GAS2-like protein 3 (GAS2L3) in Homo sapiens

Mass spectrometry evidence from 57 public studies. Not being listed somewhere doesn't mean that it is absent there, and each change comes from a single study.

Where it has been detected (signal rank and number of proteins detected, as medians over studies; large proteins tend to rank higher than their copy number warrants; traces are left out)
- KM12 cells [#1500 of 6700 (1 study)]
- 2-cell embryo [#2100 of 6100 (1 study)]
- K029A cells [#2200 of 6600 (1 study)]
- LP-1 cells [#2600 of 8100 (1 study)]
- OPM-2 cells [#3700 of 8100 (1 study)]
- Huh7 cells [#4400 of 9800 (3 studies, 3400 to 5100)]
- cultured breast cell line [#4100 of 6900 (1 study)]
- Flp-In T-REx 293 cells [#4500 of 8300 (1 study)]
- Huh7 cells (Homo sapiens with MERS coronavirus) [#4400 of 6900 (1 study)]
- colon cancer cells [#4200 of 6100 (1 study)]
- THP-1 macrophages [#4600 of 7100 (1 study)]
- THP-1 macrophages (Homo sapiens with Vaccinia virus) [#4700 of 7200 (1 study)]
- SK-MEL-28 cells [#5900 of 11000 (1 study)]
- HEK293 cells [#5400 of 8700 (3 studies, 3100 to 7500)]
- HAP1 cells [#4900 of 7100 (1 study)]
- 1321N1 cells [#6400 of 11000 (1 study)]
- MEL202 R625G-DEG cells [#5500 of 7900 (1 study)]
- D283 Med cells [#6100 of 9600 (1 study)]
- SNU-C5 cells (Homo sapiens with Escherichia coli) [#6200 of 9100 (1 study)]
- HCT116 cells [#7100 of 11000 (1 study)]
- LS180 cells [#7300 of 11000 (1 study)]
- MDA-MB-468 cells [#7400 of 11000 (1 study)]

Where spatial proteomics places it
- nucleus (UniProt gives cytoplasm and cytoskeleton) [U2OS cells]
- microtubule cytoskeleton [HEK293 cells]

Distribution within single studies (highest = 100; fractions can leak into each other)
- kidney cancer cell lines 100, upper aerodigestive tract cancer cell lines 42, bone cancer cell lines 35, breast cancer cell lines 33, down to pleura cancer cell lines 25
- BT-549 cells 100, HCC1954 cells 97, LCC2 cells 86, HCC70 cells 80, down to SK-BR-3 cells 52
- BT-549 cells 100, MDA-MB-231 cells 77, HCC1599 cells 75, HCC1937 cells 66, down to SUM185PE cells 34
- MHH-CALL-2 cells 100, SEM cells 96, CCRF-SB cells 67, KOPN-8 cells 66, down to BE-13 cells 19
- fractions of blood plasma: whole 100, extracellular vesicles 54

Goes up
- Torin plus ATR inhibitor vs Torin alone [cultured human cells (FamC set)]: 1.4-fold (n=4)
- embryoid body differentiation vs undifferentiated stem cells [embryoid bodies differentiated from human H9 embryonic stem cells vs human H9 embryonic stem cells]: 1.4-fold (n=3)
- embryoid body differentiation vs undifferentiated stem cells [embryoid bodies differentiated from human HS980 embryonic stem cells vs human HS980 embryonic stem cells]: 1.5-fold (n=3)
- COX6B1 knockout vs wild type [human HEK293 cells]: 2.1-fold (n=3)
- ATP5F1B knockout vs wild type [human HEK293 cells]: 1.8-fold (n=3)
- MG132 vs DMSO in complete medium [human HEK293T cells]: 1.9-fold (n=4)
- MLN4924 vs DMSO in complete medium [human HEK293T cells]: 1.8-fold (n=4)
- 10 h (G2) vs 0 h after release from palbociclib arrest [human hTERT-RPE-1 cells synchronised with palbociclib]: 1.9-fold (n=2)
- 15 h (M/early G1) vs 0 h after release from palbociclib arrest [human hTERT-RPE-1 cells synchronised with palbociclib]: 2.6-fold (n=2)
- 8 uM Bortezomib (4 h) vs untreated, proliferative cells [human IMR90 lung fibroblasts]: 1.5-fold (n=4)
- Ngn2-induced neurons (18 days) vs hiPSCs [human hiPSC-derived Ngn2-induced neurons vs human hiPSCs]: 4.6-fold (n=2)
- day 7 of neuronal differentiation vs undifferentiated iPSCs [human KOLF2.1J iPSCs differentiated into neurons in culture]: 3.1-fold (n=5)
- day 10 of neuronal differentiation vs undifferentiated iPSCs [human KOLF2.1J iPSCs differentiated into neurons in culture]: 2.9-fold (n=5)
- day 14 of neuronal differentiation vs undifferentiated iPSCs [human KOLF2.1J iPSCs differentiated into neurons in culture]: 1.8-fold (n=5)
- day 21 of neuronal differentiation vs undifferentiated iPSCs [human KOLF2.1J iPSCs differentiated into neurons in culture]: 1.7-fold (n=5)
- pitavastatin plus GGPP vs pitavastatin alone, in BRAF-inhibitor resistant cells [human K029A melanoma cells]: 1.3-fold (n=3)
- large cell carcinoma vs adenocarcinoma [early-stage non-small cell lung cancer tumours]: 1.3-fold (n=22)
- large cell neuroendocrine carcinoma vs adenocarcinoma [early-stage non-small cell lung cancer tumours]: 2-fold (n=10)
- talazoparib (50 nM, 48 h) vs DMSO [human MEL202 uveal melanoma cells with SF3B1 R625G mutation]: 1.5-fold (n=3)
- MVA infection with cytosine arabinoside (12 h) vs mock-infected (12 h) [PMA-differentiated human THP-1 macrophages]: 1.4-fold (n=2)
- 2% DMSO vs N2B27 medium without DMSO [human naive pluripotent stem cells differentiated in 2D culture toward trophectoderm]: 1.5-fold
- temozolomide for 6 days vs untreated [human U251 glioblastoma cells under continuous temozolomide treatment]: 1.7-fold (n=5)
- temozolomide for 21 days vs untreated [human U251 glioblastoma cells under continuous temozolomide treatment]: 1.6-fold (n=5)

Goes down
- 6 Gy irradiation (48 h) vs untreated, in PBRM1 knockout cells [human 1BR3-hTERT immortalized fibroblasts]: 2.3-fold (n=2)
- vemurafenib (24 h) vs untreated [human A375 melanoma cells]: quantified only in untreated (n=3)
- gefitinib (48 h) vs untreated, both with control siRNA [human A431 epidermoid carcinoma cells]: 1.4-fold (n=3)
- IFN-beta deltaS13 10x vs mock [human A549 lung epithelial cells carrying an ISG15-promoter Renilla reporter (AIR cells)]: 2.2-fold (n=3)
- Torin vs DMSO [cultured human cells (FamC set)]: 1.3-fold (n=4)
- Torin vs DMSO [cultured human cells (FamB set)]: 1.4-fold (n=4)
- FBL knockdown vs scrambled control, 96 h [cultured human cells]: 1.5-fold (n=3)
- narciclasine (24 h) vs DMSO [human HMC3 microglial cells]: 1.5-fold (n=3)
- PHD2 and GSTP1 double knockout vs control [human HT29 colorectal cancer cells]: quantified only in Control (n=3)
- 10 mM FAC vs untreated [human Huh7 hepatoma cells]: 1.5-fold (n=4)
- 10 mM FAC with copper vs untreated [human Huh7 hepatoma cells]: 2-fold (n=4)
- replicative senescent vs proliferative [NP-40-insoluble fraction of human IMR90 lung fibroblasts]: 2-fold (n=4)
- replicative senescent vs proliferative, both ATP-supplemented [NP-40-insoluble fraction of human IMR90 lung fibroblasts]: 2-fold (n=4)
- Inflachromene (5 days) vs untreated [proliferative early-passage human IMR90 lung fibroblasts]: quantified only in untreated (n=3)
- serum starvation (0.01% FBS, 1 day) vs complete medium [proliferative early-passage human IMR90 lung fibroblasts]: 2.5-fold (n=3)
- replicative senescence vs proliferative cells [human IMR90 lung fibroblasts]: 1.8-fold (n=4)
- replicative senescence vs proliferative, both treated with 8 uM Bortezomib for 4 h [human IMR90 lung fibroblasts]: 1.5-fold (n=4)
- chronic BRAF-inhibitor resistant vs parental, both DMSO-treated [human K029A melanoma cells]: 3.6-fold (n=3)
- long-term estrogen-deprived (LTED) cells in their own estrogen-free medium vs parental cells in normal medium [human MCF7 breast cancer cells]: 2.3-fold (n=3)
- palbociclib (7 days) vs DMSO, in serum-containing medium [human MDA-MB-231 breast cancer cells]: 1.6-fold (n=2)
- palbociclib (7 days) vs DMSO, serum-free medium for the last 24 h [human MDA-MB-231 breast cancer cells]: 1.5-fold (n=3)
- wild-type FLI1 overexpression vs empty vector [human MEG-01 megakaryoblastic cells]: 1.5-fold (n=4)
- IFN-γ (24 h) vs no IFN-γ, both with PTP4A1 siRNA [human NCI-H1944 lung adenocarcinoma cells]: 1.5-fold (n=3)
- IFN-γ (48 h) vs no IFN-γ, both with PTP4A1 siRNA [human NCI-H1944 lung adenocarcinoma cells]: 1.7-fold (n=3)
- RMC-7977 (24 h) vs DMSO [human PANC-1 pancreatic cancer cells]: 1.8-fold (n=3)
- RMC-7977 (168 h) vs DMSO [human PANC-1 pancreatic cancer cells]: 2-fold (n=3)
- acidic pH 6.4 vs pH 7.4, both in hypoxia [human SW1222 colorectal cancer cells]: 1.6-fold (n=3)

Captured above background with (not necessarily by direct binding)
- HBc-HA pull-down vs empty vector control pull-down [anti-HA pull-downs from human HepG2-NTCP cells transfected with empty vector or HA-tagged hepatitis B virus core protein]: quantified only in HBc-HA (n=3)

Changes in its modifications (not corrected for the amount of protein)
- S19 phosphorylation (Q86XJ1): differentiated adipocytes (solvent) vs preadipocytes [differentiated human SGBS adipocytes at day 12 vs human SGBS preadipocytes]: quantified only in solvent (n=4)
- S195 phosphorylation (Q86XJ1): cisplatin for 24 h vs untreated, V5 control cells [human OVCAR5 ovarian cancer cells]: quantified only in V5 untreated (n=4)
- S307 phosphorylation (Q86XJ1): vvDD-IL2 vaccinia virus infection vs mock [human PANC-1 pancreatic carcinoma cells]: 1.3-fold lower (n=4)
- S431 phosphorylation (Q86XJ1): MRTX1257 (24 h) vs DMSO [human MIA PaCa-2 pancreatic cancer cells]: 2-fold lower (n=4)
- S431 phosphorylation (Q86XJ1): vvDD-IL2 vaccinia virus infection vs mock [human PANC-1 pancreatic carcinoma cells]: 1.7-fold lower (n=4)
- S431 phosphorylation (Q86XJ1): DYRK1A(WT)-SFB overexpression vs parental [human RPE-1 retinal pigment epithelial cells]: 2.9-fold lower (n=4)
- S431 phosphorylation (Q86XJ1): kinase-dead DYRK1A(K188R)-SFB vs wild-type DYRK1A-SFB overexpression [human RPE-1 retinal pigment epithelial cells]: 3.5-fold higher (n=4)
- S452 phosphorylation (Q86XJ1): DYRK1B-SFB overexpression (doxycycline, 36 h) vs DYRK1B control line [human RPE1 epithelial cells]: 2.2-fold lower (n=2)
- S452 phosphorylation (Q86XJ1): kinase-dead DYRK1A(K188R)-SFB vs wild-type DYRK1A-SFB overexpression [human RPE-1 retinal pigment epithelial cells]: 1.4-fold higher (n=4)
- S570 phosphorylation (Q86XJ1): 10% serum (10 min) vs untreated [human cardiac myocytes (HCM) in culture]: 1.9-fold lower (n=4)
- S570 phosphorylation (Q86XJ1): Salmonella infection (30 min) vs uninfected [human HCT116 cells]: 1.9-fold lower (n=3)
- S570 phosphorylation (Q86XJ1): vvDD-IL2 vaccinia virus infection vs mock [human PANC-1 pancreatic carcinoma cells]: 1.3-fold lower (n=4)
- S570 phosphorylation (Q86XJ1): DYRK1B-SFB overexpression (doxycycline, 36 h) vs DYRK1B control line [human RPE1 epithelial cells]: 1.3-fold lower (n=2)
- S570 phosphorylation (Q86XJ1): MRTX1257 (72 h) vs DMSO [human SW837 colorectal cancer cells]: 1.4-fold lower (n=4)
- T22 phosphorylation (Q86XJ1): 2 µM rosiglitazone vs solvent control [differentiated human SGBS adipocytes at day 12]: 11-fold lower (n=4)
- T22 phosphorylation (Q86XJ1): differentiated adipocytes (solvent) vs preadipocytes [differentiated human SGBS adipocytes at day 12 vs human SGBS preadipocytes]: 71-fold higher (n=4)